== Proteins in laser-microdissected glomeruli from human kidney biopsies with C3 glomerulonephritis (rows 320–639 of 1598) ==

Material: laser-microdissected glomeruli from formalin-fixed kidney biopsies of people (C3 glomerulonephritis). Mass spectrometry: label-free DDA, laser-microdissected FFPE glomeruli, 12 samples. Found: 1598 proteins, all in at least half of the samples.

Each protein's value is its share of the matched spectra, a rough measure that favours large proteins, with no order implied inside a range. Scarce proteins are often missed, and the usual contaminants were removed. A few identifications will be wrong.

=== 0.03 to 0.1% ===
Putative protein-lysine deacylase ABHD14B (ABHD14B); Very long-chain specific acyl-CoA dehydrogenase, mitochondrial (ACADVL); Acetyl-CoA acetyltransferase, mitochondrial (ACAT1); Actin, cytoplasmic 1 (ACTB); Alpha-centractin (ACTR1A); Actin-related protein 2 (ACTR2); Alpha-adducin (ADD1/ADD2); Gamma-adducin (ADD3); Alcohol dehydrogenase class-3 (ADH5); Angiotensinogen (AGT); Alpha-2-HS-glycoprotein (AHSG); Adenylate kinase isoenzyme 1 (AK1); Aldo-keto reductase family 1 member A1 (AKR1A1).
Retinal dehydrogenase 2 (ALDH1A2); Aldehyde dehydrogenase, mitochondrial (ALDH2); Alpha-aminoadipic semialdehyde dehydrogenase (ALDH7A1); Fructose-bisphosphate aldolase B (ALDOB); Fructose-bisphosphate aldolase C (ALDOC); Annexin A11 (ANXA11); Annexin A7 (ANXA7); AP-2 complex subunit alpha-1 (AP2A1); AP-2 complex subunit beta (AP2B1); Serum amyloid P-component (APCS); DNA repair nuclease/redox regulator APEX1 (APEX1); Apolipoprotein A-II (APOA2); Apolipoprotein B-100 (APOB).
Beta-2-glycoprotein 1 (APOH); Arginase-1 (ARG1); Rho GTPase-activating protein 1 (ARHGAP1); Rho GDP-dissociation inhibitor 1 (ARHGDIA); Rho GDP-dissociation inhibitor 2 (ARHGDIB); ADP-ribosylation factor-like protein 8B (ARL8B); Actin-related protein 2/3 complex subunit 1B (ARPC1B); Actin-related protein 2/3 complex subunit 3 (ARPC3); Actin-related protein 2/3 complex subunit 4 (ARPC4); Argininosuccinate synthase (ASS1); Bifunctional purine biosynthesis protein ATIC (ATIC); Sarcoplasmic/endoplasmic reticulum calcium ATPase 2 (ATP2A2); ATP synthase peripheral stalk subunit OSCP, mitochondrial (ATP5PO).
Biglycan (BGN); Bleomycin hydrolase (BLMH); Flavin reductase (NADPH) (BLVRB); Ester hydrolase C11orf54 (C11orf54); Complement C4-B (C4B); Carbonic anhydrase 1 (CA1); Carbonic anhydrase 2 (CA2); Calpain-1 catalytic subunit (CAPN1); F-actin-capping protein subunit alpha-1 (CAPZA1); F-actin-capping protein subunit alpha-2 (CAPZA2); Calpastatin (CAST); Caveolae-associated protein 1 (CAVIN1); T-complex protein 1 subunit gamma (CCT3).
T-complex protein 1 subunit delta (CCT4); T-complex protein 1 subunit epsilon (CCT5); T-complex protein 1 subunit zeta (CCT6A); CD2-associated protein (CD2AP); Complement factor B (CFB); Complement factor H-related protein 2 (CFHR2); Properdin (CFP); Creatine kinase B-type (CKB); Chloride intracellular channel protein 4 (CLIC4); Clathrin light chain A (CLTA); Clathrin light chain B (CLTB); Calponin-2 (CNN2); Collagen alpha-1(I) chain (COL1A1).
Collagen alpha-2(I) chain (COL1A2); Coatomer subunit alpha (COPA); Coronin-1A (CORO1A); Coronin-1B (CORO1B); Coactosin-like protein (COTL1); Protein crumbs homolog 2 (CRB2); Cysteine-rich protein 2 (CRIP2); Alpha-crystallin B chain (CRYAB); Citrate synthase, mitochondrial (CS); Cysteine and glycine-rich protein 2 (CSRP2); Cystatin-B (CSTB); Catenin delta-1 (CTNND1); Cathepsin G (CTSG).
Cytoplasmic FMR1-interacting protein 1 (CYFIP1); Dystroglycan 1 (DAG1); Aspartate--tRNA ligase, cytoplasmic (DARS1); Drebrin (DBN1); Dynactin subunit 1 (DCTN1); Dynactin subunit 2 (DCTN2); Putative hydrolase DDAH2 (DDAH2); Dendrin (DDN); ATP-dependent RNA helicase DDX3X (DDX3X/DDX4); Dihydrolipoyl dehydrogenase, mitochondrial (DLD); Dynamin-2 (DNM2/DNM1/DNM3); Aspartyl aminopeptidase (DNPEP); Destrin (DSTN).
Cytoplasmic dynein 1 intermediate chain 2 (DYNC1I2); EGF-containing fibulin-like extracellular matrix protein 1 (EFEMP1); EH domain-containing protein 1 (EHD1); Eukaryotic translation initiation factor 4H (EIF4H); Emerin (EMD); Epoxide hydrolase 1 (EPHX1); Eosinophil peroxidase (EPX); Endoplasmic reticulum resident protein 44 (ERP44); S-formylglutathione hydrolase (ESD); Protein eva-1 homolog B (EVA1B); Prothrombin (F2); Putative fatty acid-binding protein 5-like protein 3 (FABP5P3/FABP5); Four and a half LIM domains protein 1 (FHL1).
Four and a half LIM domains protein 3 (FHL3); Peptidyl-prolyl cis-trans isomerase FKBP1A (FKBP1A/FKBP1C); Flotillin-1 (FLOT1); Flotillin-2 (FLOT2); Ferritin heavy chain (FTH1); Ferritin light chain (FTL); Far upstream element-binding protein 1 (FUBP1); RNA-binding protein FUS (FUS); 1,4-alpha-glucan-branching enzyme (GBE1); Vitamin D-binding protein (GC); Rab GDP dissociation inhibitor alpha (GDI1); Guanine nucleotide-binding protein G(I)/G(S)/G(T) subunit beta-2 (GNB2/LZTS2); Glyoxylate reductase/hydroxypyruvate reductase (GRHPR).
Histone H1.0 (H1-0); Histone H1.10 (H1-10); Histone H1.5 (H1-5); Histone H2A.Z (H2AZ1/H2AZ2); Histone H3-7 (H3-7); Trifunctional enzyme subunit beta, mitochondrial (HADHB); Hemoglobin subunit delta (HBD/HBE1); Hepatoma-derived growth factor (HDGF); Adenosine 5'-monophosphoramidase HINT1 (HINT1); Hexokinase-1 (HK1); HLA class II histocompatibility antigen, DR alpha chain (HLA-DRA/HLA-DQA2); HLA class II histocompatibility antigen, DRB1 beta chain (HLA-DRB1); Heterogeneous nuclear ribonucleoprotein D-like (HNRNPDL).
Heterogeneous nuclear ribonucleoprotein H2 (HNRNPH2); Heterogeneous nuclear ribonucleoprotein H3 (HNRNPH3); Heterogeneous nuclear ribonucleoprotein U-like protein 2 (HNRNPUL2); Histidine-rich glycoprotein (HRG); 3-hydroxyacyl-CoA dehydrogenase type-2 (HSD17B10); Peroxisomal multifunctional enzyme type 2 (HSD17B4); Heat shock 70 kDa protein 12A (HSPA12A); Heat shock 70 kDa protein 12B (HSPA12B); Heat shock-related 70 kDa protein 2 (HSPA2); Heat shock 70 kDa protein 4 (HSPA4); Intercellular adhesion molecule 1 (ICAM1); Isocitrate dehydrogenase [NADP] cytoplasmic (IDH1); Isocitrate dehydrogenase [NADP], mitochondrial (IDH2).
Immunoglobulin heavy constant gamma 2 (IGHG2); Immunoglobulin kappa constant (IGKC); Immunoglobulin lambda constant 7 (IGLC7/IGLC6/IGLC2/…); Interleukin enhancer-binding factor 2 (ILF2); MICOS complex subunit MIC60 (IMMT); Inositol-3-phosphate synthase 1 (ISYNA1); Inter-alpha-trypsin inhibitor heavy chain H4 (ITIH4); Inter-alpha-trypsin inhibitor heavy chain H5 (ITIH5); KN motif and ankyrin repeat domain-containing protein 2 (KANK2); KN motif and ankyrin repeat domain-containing protein 3 (KANK3); KH domain-containing, RNA-binding, signal transduction-associated protein 1 (KHDRBS1/KHDRBS2); Far upstream element-binding protein 2 (KHSRP); Kinesin heavy chain isoform 5C (KIF5C/KIF5B/KIF5A).
Kin of IRRE-like protein 1 (KIRREL1); Importin subunit beta-1 (KPNB1); Keratin, type II cytoskeletal 8 (KRT8); Kinectin (KTN1); Laminin subunit alpha-2 (LAMA2); Lysosome-associated membrane glycoprotein 1 (LAMP1); Plastin-2 (LCP1); L-lactate dehydrogenase B chain (LDHB); LEM domain-containing protein 2 (LEMD2); LIM domain-containing protein 2 (LIMD2/LIMA1); LIM and senescent cell antigen-like-containing domain protein 1 (LIMS1); Leucine-rich repeat-containing protein 47 (LRRC47); Leukotriene A-4 hydrolase (LTA4H).
Lysozyme C (LYZ); Microtubule-actin cross-linking factor 1, isoforms 6/7 (MACF1); Membrane-associated guanylate kinase, WW and PDZ domain-containing protein 2 (MAGI2); Microtubule-associated protein 1B (MAP1B); Mitogen-activated protein kinase 1 (MAPK1); Microtubule-associated protein RP/EB family member 1 (MAPRE1); Malate dehydrogenase, cytoplasmic (MDH1); Methyl-CpG-binding protein 2 (MECP2); Macrophage migration inhibitory factor (MIF); Myosin phosphatase Rho-interacting protein (MPRIP); Myosin regulatory light polypeptide 9 (MYL9); Unconventional myosin-Ie (MYO1E); Protein NDRG1 (NDRG1).
Protein Niban 2 (NIBAN2); Putative nucleoside diphosphate kinase (NME2P1/NME2); Puromycin-sensitive aminopeptidase-like protein (NPEPPSL1/NPEPPS); Nephrin (NPHS1); NAD(P)H dehydrogenase [quinone] 1 (NQO1); Nucleobindin-1 (NUCB1); 2-oxoglutarate dehydrogenase complex component E1 (OGDH); Alpha-1-acid glycoprotein 1 (ORM1); PALM2-AKAP2 fusion protein (PALM2AKAP2); Papilin (PAPLN); Partitioning defective 3 homolog B (PARD3B); PRKC apoptosis WT1 regulator protein (PAWR); Poly(rC)-binding protein 3 (PCBP3/PCBP2).
Protein-L-isoaspartate(D-aspartate) O-methyltransferase (PCMT1); Prenylcysteine oxidase 1 (PCYOX1); Astrocytic phosphoprotein PEA-15 (PEA15); Platelet endothelial cell adhesion molecule (PECAM1); 6-phosphogluconate dehydrogenase, decarboxylating (PGD); 6-phosphogluconolactonase (PGLS); Prohibitin-2 (PHB2); Perilipin-3 (PLIN3); Protein PML (PML); Myelin P2 protein (PMP2/FABP4); Peptidyl-prolyl cis-trans isomerase B (PPIB); Protein phosphatase 1F (PPM1F); Serine/threonine-protein phosphatase PP1-beta catalytic subunit (PPP1CB).
Protein phosphatase 1 regulatory subunit 12A (PPP1R12A/PPP1R12B); Thioredoxin-dependent peroxide reductase, mitochondrial (PRDX3); Peroxiredoxin-5, mitochondrial (PRDX5); Bone marrow proteoglycan (PRG2); Glucosidase 2 subunit beta (PRKCSH); Proteasome subunit alpha type-1 (PSMA1); Proteasome subunit alpha type-2 (PSMA2); Proteasome subunit beta type-2 (PSMB2); 26S proteasome non-ATPase regulatory subunit 2 (PSMD2); Receptor-type tyrosine-protein phosphatase beta (PTPRB/PTPRO); Transcriptional activator protein Pur-alpha (PURA); Peroxidasin homolog (PXDN); Glycogen phosphorylase, liver form (PYGL).
Ras-related protein Rab-11A (RAB11A/RAB11B); Ras-related protein Rab-14 (RAB14); Ras-related protein Rab-15 (RAB15/RAB1A); Ras-related protein Rab-5C (RAB5C); Ras-related C3 botulinum toxin substrate 3 (RAC3/RAC1); Small ribosomal subunit protein RACK1 (RACK1); UV excision repair protein RAD23 homolog B (RAD23B); Ankycorbin (RAI14); RNA-binding protein Raly (RALY); GTP-binding nuclear protein Ran (RAN); RNA-binding protein 3 (RBM3); Retinol-binding protein 4 (RBP4); Transforming protein RhoA (RHOA).
Large ribosomal subunit protein uL16 (RPL10/RPL10L); Large ribosomal subunit protein uL1 (RPL10A); Large ribosomal subunit protein eL15 (RPL15); Large ribosomal subunit protein uL22 (RPL17); Large ribosomal subunit protein eL18 (RPL18); Large ribosomal subunit protein eL19 (RPL19); Large ribosomal subunit protein uL18 (RPL5); Large ribosomal subunit protein uL30 (RPL7); Large ribosomal subunit protein eL8 (RPL7A); Large ribosomal subunit protein uL2 (RPL8); Large ribosomal subunit protein uL6 (RPL9); Large ribosomal subunit protein uL10 (RPLP0/RPLP0P6); Dolichyl-diphosphooligosaccharide--protein glycosyltransferase subunit 1 (RPN1).
Small ribosomal subunit protein uS17 (RPS11); Small ribosomal subunit protein eS12 (RPS12); Small ribosomal subunit protein uS15 (RPS13); Small ribosomal subunit protein uS11 (RPS14); Small ribosomal subunit protein uS8 (RPS15A); Small ribosomal subunit protein uS9 (RPS16); Small ribosomal subunit protein eS17 (RPS17); Small ribosomal subunit protein uS13 (RPS18); Small ribosomal subunit protein eS19 (RPS19); Small ribosomal subunit protein uS5 (RPS2); Small ribosomal subunit protein uS3 (RPS3); Small ribosomal subunit protein eS1 (RPS3A); Small ribosomal subunit protein uS7 (RPS5).
Small ribosomal subunit protein eS6 (RPS6); Small ribosomal subunit protein eS7 (RPS7); Small ribosomal subunit protein eS8 (RPS8); Small ribosomal subunit protein uS4 (RPS9); Small ribosomal subunit protein uS2B (RPSA2/RPSA); RNA-splicing ligase RtcB homolog (RTCB); Protein S100-A10 (S100A10); Protein S100-A11 (S100A11); Protein S100-A6 (S100A6); Somatomedin-B and thrombospondin type-1 domain-containing protein (SBSPON); Vesicle-trafficking protein SEC22b (SEC22B); Alpha-1-antichymotrypsin (SERPINA3); Serpin B6 (SERPINB6).
Pigment epithelium-derived factor (SERPINF1); Protein SETSIP (SETSIP/SET); Adapter SH3BGRL (SH3BGRL); ADP/ATP translocase 3 (SLC25A6); Clathrin coat assembly protein AP180 (SNAP91/PICALM); Staphylococcal nuclease domain-containing protein 1 (SND1); Superoxide dismutase [Cu-Zn] (SOD1); Vinexin (SORBS3); Sulfide:quinone oxidoreductase, mitochondrial (SQOR); Serine/arginine-rich splicing factor 1 (SRSF1); Serine/arginine-rich splicing factor 7 (SRSF7); Lupus La protein (SSB); Hsc70-interacting protein (ST13/ST13P4/ST13P5).
Signal transducer and activator of transcription 1-alpha/beta (STAT1); Stress-induced-phosphoprotein 1 (STIP1); Serine/threonine-protein kinase 10 (STK10/SLK); Stomatin (STOM); Syntaxin-7 (STX7); Heterogeneous nuclear ribonucleoprotein Q (SYNCRIP); Transaldolase (TALDO1); TAR DNA-binding protein 43 (TARDBP); T-complex protein 1 subunit alpha (TCP1); Testis-expressed protein 15 (TEX15/HYOU1); Thrombospondin-1 (THBS1/THBS2); Lamina-associated polypeptide 2, isoform alpha (TMPO); Thymosin beta-4 (TMSB4X).
182 kDa tankyrase-1-binding protein (TNKS1BP1); Tumor protein D54 (TPD52L2); Tropomyosin alpha-1 chain (TPM1); Tropomyosin alpha-3 chain (TPM3); Tripeptidyl-peptidase 1 (TPP1); Transformer-2 protein homolog beta (TRA2B); Tubulin beta-2A chain (TUBB2A); Tubulin beta-6 chain (TUBB6); Thioredoxin (TXN); Thioredoxin reductase 1, cytoplasmic (TXNRD1); Ubiquitin-conjugating enzyme E2 N (UBE2N/UBE2NL); Cytochrome b-c1 complex subunit 1, mitochondrial (UQCRC1); Ubiquitin carboxyl-terminal hydrolase 5 (USP5/USP13).
Vesicle-associated membrane protein 3 (VAMP3); Vasodilator-stimulated phosphoprotein (VASP); Synaptic vesicle membrane protein VAT-1 homolog (VAT1); Non-selective voltage-gated ion channel VDAC2 (VDAC2); Vacuolar protein sorting-associated protein 35 (VPS35); 14-3-3 protein gamma (YWHAG); 14-3-3 protein eta (YWHAH); 14-3-3 protein theta (YWHAQ).